== Polr2e DNA-directed RNA polymerases I, II, and III subunit RPABC1 in Mus musculus ==

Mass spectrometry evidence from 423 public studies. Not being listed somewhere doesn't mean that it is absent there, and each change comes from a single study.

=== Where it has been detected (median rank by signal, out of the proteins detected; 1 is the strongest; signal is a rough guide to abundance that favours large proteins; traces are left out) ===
- MIN6 cells	no. 280 of 8300 (1 study)
- monocytic MDSCs	no. 300 of 1900 (1 study)
- somites	no. 920 of 7500 (1 study)
- pluripotent stem cells	no. 910 of 7000 (1 study)
- BMA3.1A7 cells	no. 820 of 5500 (1 study)
- posterior presomitic mesoderm	no. 990 of 7400 (1 study)
- RIL-175 cells	no. 500 of 1900 (1 study)
- MEF cells	no. 840 of 5100 (1 study)
- J774A.1 cells	no. 920 of 5900 (1 study)
- anterior presomitic mesoderm	no. 1000 of 7500 (1 study)
- RAW264.7 cells	no. 890 of 5100 (4 studies, 740 to 1400)
- leukemia stem cells	no. 980 of 6100 (2 studies, 890 to 1100)
- head	no. 1000 of 5800 (1 study)
- activated splenocytes	no. 1000 of 5000 (1 study)
- NSC-34 cells	no. 1100 of 6300 (1 study)
- activated CD4+ T cells	no. 970 of 4600 (2 studies, 900 to 1000)
- embryonic stem cells	no. 1000 of 5000 (25 studies, middle half 780 to 1100)
- gastruloids	no. 1000 of 5000 (1 study)
- CD4+ T cells	no. 1200 of 7100 (7 studies, 880 to 2000)
- spinal cord macrophages	no. 1300 of 8400 (1 study)
- N9 microglia	no. 1200 of 6300 (1 study)
- hematopoietic progenitor cells	no. 1200 of 6600 (1 study)
- CD8+ T cells	no. 1200 of 6500 (15 studies, middle half 1100 to 1300)
- spermatocytes	no. 1300 of 7000 (1 study)
- pancreatic cancer organoids	no. 1100 of 5100 (1 study)
- forebrain excitatory neurons	no. 1100 of 4700 (1 study)
- CGR8 cells	no. 1200 of 6000 (1 study)
- lung adenocarcinoma cells	no. 1200 of 5500 (1 study)
- kidney medullary cells	no. 1000 of 4200 (1 study)
- muscle stem cells	no. 1200 of 5900 (2 studies, 1200 to 1300)
- neuroblastoma tumor	no. 1500 of 8200 (2 studies, 1200 to 1700)
- IMG microglial cells	no. 1500 of 7700 (2 studies, 1400 to 1500)
- natural killer cells	no. 1100 of 4600 (2 studies, 1100 to 1200)
- blood progenitor cells	no. 1600 of 8300 (1 study)
- small cell lung cancer cells	no. 1300 of 5700 (1 study)
- preCFU-E bone marrow progenitors	no. 1200 of 4400 (1 study)
- microglia	no. 1400 of 6100 (8 studies, middle half 890 to 1900)
- hematopoietic stem cells	no. 1300 of 5100 (2 studies, 890 to 1700)
- naive CD8+ T cells	no. 1300 of 4700 (2 studies, 1100 to 1400)
- bone marrow inflammatory monocytes	no. 1500 of 6700 (1 study)
- spleen B cells	no. 1400 of 5900 (2 studies, 1200 to 1700)
- T cells	no. 1500 of 6100 (3 studies, 1500 to 1800)
- BV-2 cells	no. 1500 of 6000 (5 studies, 930 to 1700)
- marginal zone B cells	no. 1300 of 4900 (1 study)
- splenic marginal zone B cells	no. 1400 of 4900 (1 study)
- Neuro-2a cells	no. 1400 of 5200 (4 studies, 1300 to 2100)
- T-cell blasts	no. 1200 of 4100 (1 study)
- mIMCD-3 cells	no. 1400 of 5100 (2 studies)
- bone marrow	no. 1600 of 6200 (3 studies, 890 to 1800)
- primary myoblasts	no. 1400 of 5000 (2 studies, 1300 to 1500)
- cytotoxic T cells	no. 1600 of 6600 (5 studies, 1100 to 2100)
- preMegE bone marrow progenitors	no. 1300 of 4200 (1 study)
- spinal cord stem cell cultures	no. 1800 of 7700 (1 study)
- peritoneal macrophages	no. 1700 of 6800 (1 study)
- fetal liver HSPCs	no. 1300 of 3800 (1 study)
- pancreatic cancer cells	no. 1800 of 7100 (1 study)
- activated B cells	no. 1900 of 7800 (2 studies, 1000 to 2800)
- pre-B cells	no. 1200 of 3000 (2 studies, 950 to 1400)
- E0771 cells	no. 1700 of 6000 (1 study)
- primary neurons	no. 2100 of 9200 (1 study)
- lung tumor	no. 1500 of 5000 (2 studies, 1300 to 1800)
- retinal progenitor cells	no. 1500 of 4700 (1 study)
- Hoxb8 progenitor cells	no. 1500 of 4800 (1 study)
- mini-oocytes	no. 1800 of 6000 (1 study)
- rod photoreceptors	no. 740 of 1100 (1 study)
- tendon	no. 1400 of 3600 (1 study)
- LM3 cells	no. 1700 of 5800 (1 study)
- hepatoma cells	no. 2100 of 8600 (1 study)
- blastocyst	no. 1500 of 4300 (4 studies, 660 to 2200)
- splenic red pulp macrophages	no. 1900 of 6400 (1 study)
- LSK hematopoietic stem and progenitor cells	no. 910 of 1500 (1 study)
- neocortex	no. 1700 of 5100 (1 study)
- thymus	no. 2100 of 7900 (2 studies, 2000 to 2300)
- cancer-associated fibroblasts	no. 1800 of 5500 (1 study)
- Ba/F3 cells	no. 1700 of 4900 (3 studies, 1200 to 2200)
- Hepa 1-6 cells	no. 1900 of 6100 (2 studies, 1500 to 2200)
- fibroblasts	no. 1900 of 6400 (2 studies, 1500 to 2400)
- naive CD4+ T cells	no. 1500 of 3800 (3 studies, 1400 to 1700)
- bone marrow pro/pre-B cells	no. 1600 of 4200 (1 study)
- oocytes	no. 1700 of 4800 (2 studies, 960 to 2400)
- mast cells	no. 2000 of 6600 (1 study)
- Paneth cells	no. 1700 of 4600 (1 study)
- embryonic fibroblasts	no. 1800 of 5300 (22 studies, middle half 1600 to 2200)
- AML12 cells	no. 1600 of 4100 (3 studies, 1400 to 2100)
- B cells	no. 2100 of 6800 (2 studies, 1300 to 2900)
- lung tumor-derived cells	no. 1100 of 1800 (1 study)
- C2C12 cells	no. 2000 of 6100 (2 studies, 1600 to 2300)
- immortalized macrophages	no. 1500 of 3400 (2 studies, 1300 to 1700)
- immortalized bone marrow-derived macrophages	no. 1700 of 4400 (5 studies, 680 to 2500)
- Paneth cells (Mus musculus with Salmonella enterica)	no. 1700 of 4600 (1 study)
- LLC cells	no. 1900 of 5500 (1 study)
- spleen T cells	no. 1500 of 3300 (1 study)
- spleen	no. 2100 of 6600 (11 studies, middle half 1900 to 2500)
- spermatogonia	no. 2000 of 5900 (2 studies, 1200 to 2800)
- cardiac outflow tract	no. 2100 of 6200 (1 study)
- embryo head	no. 2300 of 7400 (1 study)
- cerebellum	no. 2100 of 6600 (3 studies, 1700 to 3600)
- intestinal organoids	no. 1900 of 5300 (2 studies, 1600 to 2300)
- MH22a cells	no. 2100 of 6300 (1 study)
- γδT17 cells	no. 2100 of 6100 (1 study)
- cultured microglia	no. 2300 of 7000 (1 study)
- mammary tumor cells	no. 1400 of 2800 (2 studies, 1100 to 1700)
- NIH-3T3 cells	no. 1900 of 4900 (5 studies, 1500 to 2000)
- intestinal epithelial cells	no. 2300 of 7300 (1 study)
- cortical GFP-negative cells	no. 1700 of 3900 (2 studies, 1500 to 1900)
- tail tendon	no. 1300 of 2300 (1 study)
- blood basophils	no. 1700 of 3700 (1 study)
- bone marrow-derived macrophages	no. 2200 of 6200 (8 studies, middle half 1800 to 2700)
- tenocytes	no. 2200 of 6200 (1 study)
- peritoneal mast cells	no. 1900 of 4700 (1 study)
- paw skin	no. 2400 of 6900 (2 studies, 2300 to 2500)
- MutuDC cells	no. 2300 of 6400 (1 study)
- CLU177 cells	no. 1800 of 4100 (1 study)
- embryo	no. 2100 of 5400 (2 studies, 1100 to 3100)
- testis	no. 2400 of 7200 (5 studies, 1500 to 3200)
- Hoxb8-derived macrophages	no. 2100 of 5100 (2 studies, 1900 to 2300)
- ovary	no. 2400 of 6900 (2 studies, 1900 to 3000)
- forebrain	no. 2600 of 7600 (1 study)
- lymph node T cells	no. 2500 of 7000 (1 study)
- skin fibroblasts	no. 2200 of 5400 (1 study)
- dentate gyrus granule cell layer	no. 1900 of 3700 (1 study)
- jejunum	no. 2200 of 5400 (3 studies, 1800 to 3000)
- colon	no. 2800 of 8200 (4 studies, 1900 to 4100)
- GT1-7 cells	no. 2000 of 4200 (1 study)
- neural stem cells	no. 2000 of 4000 (3 studies, 1400 to 2000)
- preosteoclasts	no. 2300 of 5600 (1 study)
- liver sinusoidal endothelial cells	no. 2500 of 6500 (1 study)
- Th2 cells	no. 2700 of 7200 (2 studies, 2400 to 2900)
- round spermatids	no. 2500 of 6100 (2 studies, 1900 to 3000)
- glomeruli	no. 3100 of 9700 (1 study)
- pancreatic epithelial cells	no. 2300 of 5400 (1 study)
- visceral adipose tissue	no. 2500 of 6300 (2 studies, 2000 to 3100)
- small intestine epithelium	no. 2100 of 4200 (2 studies, 1600 to 2500)
- Y1 cells	no. 1900 of 3400 (1 study)
- alveolar macrophages	no. 2000 of 4000 (1 study)
- bone marrow neutrophils	no. 2100 of 4100 (2 studies, 1900 to 2300)
- bone marrow monocytes	no. 2100 of 4100 (1 study)
- Hoxb8-FL cells	no. 1700 of 2600 (1 study)
- iKras PDAC cells	no. 2300 of 5100 (1 study)
- large intestine	no. 2800 of 7300 (1 study)
- C2C12 myotubes	no. 2400 of 5300 (2 studies, 1400 to 3400)
- retina	no. 2200 of 4600 (8 studies, middle half 1700 to 2700)
- peritoneal exudate cells	no. 2300 of 4700 (1 study)
- cortical astrocytes	no. 2700 of 6500 (1 study)
- subcutaneous adipose tissue	no. 2600 of 6200 (2 studies, 2200 to 3000)
- macrophages	no. 2500 of 5500 (2 studies, 2300 to 2600)
- hepatocytes	no. 2700 of 6600 (3 studies, 1200 to 3700)
- glomerulus	no. 2700 of 6300 (3 studies, 2400 to 4200)
- bEnd.3 cells	no. 2500 of 5300 (2 studies, 1800 to 3200)
- B16-F10 cells	no. 2900 of 7400 (1 study)
- cortical cultures	no. 2200 of 4200 (1 study)
- morula	no. 2200 of 4300 (2 studies, 1200 to 3300)
- Th17 cells	no. 2300 of 4600 (2 studies, 2100 to 2500)
- full-grown oocytes	no. 2100 of 3800 (2 studies, 2100 to 2200)
- neural retina	no. 2700 of 6200 (2 studies, 2500 to 2900)
- muscle satellite cells	no. 1800 of 2700 (1 study)
- induced regulatory T cells	no. 2100 of 3800 (1 study)
- colon epithelium (Mus musculus with Citrobacter rodentium)	no. 2800 of 6300 (1 study)
- cardiomyocytes	no. 2700 of 5800 (2 studies, 2500 to 2800)
- stomach	no. 3100 of 7700 (3 studies, 2700 to 3700)
- colon epithelial cells	no. 2700 of 5800 (4 studies, 2100 to 3600)
- reprogrammed hepatocytes	no. 2200 of 3800 (1 study)
- cortical neurons	no. 2600 of 5200 (4 studies, 1500 to 3000)
- lung fibroblasts	no. 3000 of 7100 (1 study)
- gonadal adipose tissue	no. 2900 of 6400 (1 study)
- lung	no. 2800 of 6300 (13 studies, middle half 2400 to 3400)
- NCU10K cells	no. 2100 of 3600 (1 study)
- intestine	no. 3200 of 7600 (3 studies, 2400 to 4400)
- AML cells	no. 2700 of 5600 (1 study)
- cortical cultures (Mus musculus with Human alphaherpesvirus 1)	no. 2400 of 4100 (1 study)
- pancreas	no. 3200 of 7400 (2 studies, 3100 to 3300)
- cortical neurons (Mus musculus with West Nile virus)	no. 2600 of 4800 (1 study)
- astrocytes	no. 3100 of 6800 (2 studies, 1500 to 4700)
- granulosa cells	no. 2100 of 3200 (1 study)
- alveolar type 2 cells	no. 2300 of 3700 (1 study)
- sublingual gland	no. 2400 of 3900 (1 study)
- Pfa1 cells	no. 2500 of 4100 (1 study)
- back skin	no. 2300 of 3600 (1 study)
- lung neutrophils	no. 2500 of 4000 (2 studies, 2400 to 2600)
- dorsal root ganglion	no. 3600 of 7900 (3 studies, 2800 to 4700)
- submandibular gland	no. 2500 of 3900 (1 study)
- epididymal white adipose tissue	no. 2900 of 4800 (3 studies, 2400 to 3600)
- thoracic aorta	no. 3700 of 7900 (1 study)
- heart left ventricle	no. 2900 of 5000 (1 study)
- circle of Willis	no. 2600 of 4000 (1 study)
- calvarial osteoblasts	no. 2900 of 4800 (1 study)
- brain	no. 3600 of 7400 (13 studies, middle half 3200 to 4700)
- pancreatic islets	no. 3900 of 8400 (3 studies, 2600 to 5100)
- Hoxb8-derived neutrophils	no. 2600 of 3900 (1 study)
- pericytes	no. 3100 of 5000 (1 study)
- glomerular endothelial cells	no. 2700 of 4000 (1 study)
- B16 cells	no. 3200 of 5600 (1 study)
- calvaria	no. 3000 of 4600 (1 study)
- ML-1 cells	no. 3700 of 7000 (1 study)
- pelvis	no. 3500 of 6100 (1 study)
- liver	no. 3600 of 6400 (28 studies, middle half 3200 to 4000)
- spinal cord neural stem cells	no. 3300 of 5400 (1 study)
- skeletal muscle	no. 3700 of 6500 (3 studies, 2400 to 3800)
- kidney	no. 3700 of 6800 (9 studies, middle half 2900 to 4400)
- small intestine	no. 3800 of 6900 (1 study)
- diaphragm	no. 3600 of 6100 (1 study)
- distal colon	no. 3600 of 6000 (1 study)
- thalamus	no. 4400 of 8800 (1 study)
- ileum	no. 3600 of 6100 (1 study)
- subcutaneous white adipose tissue	no. 3700 of 6100 (3 studies, 3000 to 3700)
- heart	no. 3300 of 4900 (3 studies, 2100 to 3400)
- sciatic nerve	no. 4000 of 7000 (3 studies, 3600 to 4300)
- adipose tissue	no. 3900 of 6500 (1 study)
- brown adipose tissue	no. 3700 of 6100 (3 studies, 3400 to 3900)
- femur	no. 3800 of 6200 (1 study)
- proximal colon	no. 3800 of 5900 (1 study)
- cerebral cortex	no. 4100 of 6900 (6 studies, 1600 to 5000)
- hippocampus	no. 4100 of 6600 (8 studies, middle half 3100 to 4500)
- forearm bone	no. 4000 of 6400 (1 study)
- blood myeloid cells	no. 3900 of 6000 (1 study)
- kidney tubules	no. 4400 of 6600 (1 study)
- hippocampal graft (Homo sapiens with Mus musculus)	no. 4800 of 7600 (1 study)
- kidney glomerulus	no. 5200 of 8800 (1 study)
- podocytes	no. 4800 of 7400 (1 study)
- gonadal white adipocytes	no. 5000 of 7600 (1 study)

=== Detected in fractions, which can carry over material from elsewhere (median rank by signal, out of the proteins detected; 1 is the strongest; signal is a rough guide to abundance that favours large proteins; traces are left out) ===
- T-cell blasts, exosomes	no. 59 of 3100 (1 study)
- liver, nucleus	no. 270 of 2800 (1 study)
- embryonic fibroblasts, chromatin gradient fraction 2	no. 250 of 1900 (1 study)
- liver, pericentric heterochromatin	no. 320 of 2100 (1 study)
- Neuro-2a cells, insoluble fraction	no. 200 of 800 (1 study)
- embryonic fibroblasts, chromatin gradient fraction 3	no. 240 of 990 (1 study)
- brain, pericentric heterochromatin	no. 430 of 2800 (1 study)
- embryonic stem cells, nucleus	no. 610 of 5400 (2 studies, 550 to 670)
- brain, nucleus	no. 500 of 3100 (1 study)
- T-cell blasts, T-cell immunological synaptosomes	no. 630 of 3300 (1 study)
- pluripotent stem cells, chromatin	no. 830 of 5600 (1 study)
- stem cells, chromatin	no. 740 of 4300 (1 study)
- C2C12 cells, nucleus	no. 870 of 5800 (1 study)
- embryonic stem cells, nuclear extract	no. 730 of 3200 (2 studies, 730 to 740)
- forebrain excitatory neurons, nucleus	no. 610 of 2100 (1 study)
- embryonic stem cells, chromatin	no. 830 of 3900 (4 studies, 620 to 960)
- bone marrow, cytoplasm	no. 1300 of 7300 (1 study)
- mesothelial cells, cytosol	no. 1100 of 4200 (1 study)
- small intestinal epithelial cells, cytosol	no. 1200 of 4900 (1 study)
- early differentiated embryonic stem cells, chromatin	no. 1100 of 4200 (1 study)
- epiblast stem cells, chromatin	no. 1200 of 4000 (1 study)

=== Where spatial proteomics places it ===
- nucleus	RAW264.7 cells

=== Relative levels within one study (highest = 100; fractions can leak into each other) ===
- blastocyst 100, morula 41, 8-cell embryo 34, late 2-cell embryo 21, down to MII oocytes 13
- microglia 100, BV-2 cells 54, cultured microglia 19
- bone marrow 100, spleen 85, small intestine 73, large intestine 64, down to skeletal muscle 23
- paw skin 100, dorsal root ganglion 58, sciatic nerve 40, dorsal spinal cord 38
- fractions of neural stem cells: nucleus 100, cytosol 50, whole 35

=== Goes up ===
- mouse HL-1 cardiomyocyte cells | hypoxia (10% O2) 24 h vs normoxia | 1.8x (n=3)
- purified monocytic myeloid-derived suppressor cells differentiated ex vivo from bone marrow of C57BL/6 mice vs ex vivo differentiated bone marrow-derived myeloid cells of C57BL/6 mice cultured in B16F0-MCSF conditioned medium | monocytic MDSC vs TAM | 27x (n=3)
- mouse NIH-3T3 fibroblasts | valinomycin with oleic acid vs valinomycin alone | quantified only in Valinomycin + oleic acid (n=3)
- mouse RAW264.7 macrophage cells | heat stress vs control | 1.9x (n=3)
- sciatic nerve of 4-week-old male mice | spared nerve injury vs sham surgery, 14 days after | 1.5x (n=6)

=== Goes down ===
- splenic follicular B cells from mice, sorted and activated in culture with anti-IgM and IL-4 for 24 h | Myc knockout vs control | 1.6x (n=3)
- single pre-implantation mouse embryos | mTOR inhibitor (5 days) vs normal E4.5 | 1.6x (n=4)
- mouse embryonic stem cell-derived gastruloids | 120 h vs 0 h | 1.7x (n=3)
- neutrophils differentiated from mouse Hoxb8 cells for 4 days vs mouse Hoxb8 cell-derived progenitors, before differentiation | day 4 neutrophils vs day 0 progenitors, control cells | 2.1x (n=3)
- kidney of C57BL/6J mice | 4 weeks vs 1 week of age | 2x (n=10)
- whole lenses of postnatal day 1 C57BL/6J mice vs whole lenses of embryonic day 15.5 C57BL/6J mice | postnatal day 1 vs embryonic day 15.5, wild type | 1.3x (n=3)
- liver of mice | long-acting glucagon analogue vs vehicle, chow diet | quantified only in chow vehicle (n=4)
- mouse macrophages in culture | Neisseria OMVs (50 µg/mL, 24 h) vs PBS | 1.6x (n=3)
- cultured primary mouse mast cells | IgE and IL-4 vs untreated | 1.7x (n=4)
- oocytes isolated from mouse ovaries | postnatal day 5 vs day 2 | 1.7x (n=6)
- oocytes isolated from mouse ovaries | postnatal day 15 vs day 10 | 1.6x (n=6)
- primary myoblasts isolated from mouse gastrocnemius muscle and expanded in culture | ERK inhibitor (24 h) vs DMSO | 1.8x (n=3)

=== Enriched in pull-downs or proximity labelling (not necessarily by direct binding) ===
- immunoprecipitates from mouse DPY30-mAID embryonic stem cells | anti-RNAPII pull-down vs IgG control, DMSO-treated cells | 28x (n=3)
- immunoprecipitates from mouse DPY30-mAID embryonic stem cells | anti-RNAPII pull-down vs IgG control, auxin-treated cells (8 h) | 32x (n=3)
- anti-DBT immunoprecipitates from heart lysates of mice | DBT antibody IP vs IgG IP, wild-type mice | quantified only in DBT IP WT (n=3)
- ChIP pull-downs of crosslinked chromatin from mouse liver | TRF2 ChIP vs IgG ChIP | quantified only in TRF2 ChIP (n=4)
- anti-pSer2-RNAPII immunoprecipitates from mouse embryonic fibroblasts vs anti-IgG control immunoprecipitates from mouse embryonic fibroblasts | pSer2-RNAPII pull-down vs IgG control | 55x (n=3)
- nucleic acid affinity pull-downs from lysates of mouse RAW 264.7 macrophages | poly(A:U) vs poly(U) | 23x (n=4)
- nucleic acid affinity pull-downs from lysates of mouse RAW 264.7 macrophages | double-stranded ISD vs single-stranded ISD DNA | 2.1x (n=4)
- nucleic acid affinity pull-downs from lysates of mouse RAW 264.7 macrophages | 5' cap ssRNA vs 5' hydroxyl ssRNA | quantified only in ssRNA-CAP (n=4)

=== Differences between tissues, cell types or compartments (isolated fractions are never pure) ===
- Mus musculus | cerebellum vs frontal cortex | 1.8x higher (n=8)
- Mus musculus | dentate gyrus granule cells vs CA pyramidal cells | 2.2x higher (n=2)
- Mus musculus | dorsal spinal cord vs dorsal root ganglia | 1.5x lower (n=6)
- Mus musculus nuclear extract | lung vs liver, ZT7 | 1.5x lower (n=3)
- mouse neural stem cells | nucleus vs whole cell input | 2.7x higher (n=4)
- mouse neural stem cells | nucleus vs cytosol | 1.9x higher (n=4)
- Mus musculus T-cell blasts | exosomes vs parental cell lysate | 88x higher (n=3)
- Mus musculus T-cell blasts | TIS vs parental cell lysate | 13x higher (n=3)
- Mus musculus T-cell blasts | exosomes vs parental cell lysate | 2.1x lower (n=3)
- soleus muscle of mice, dissected into parts | tendon vs muscle-tendon junction | 6.3x higher (n=4)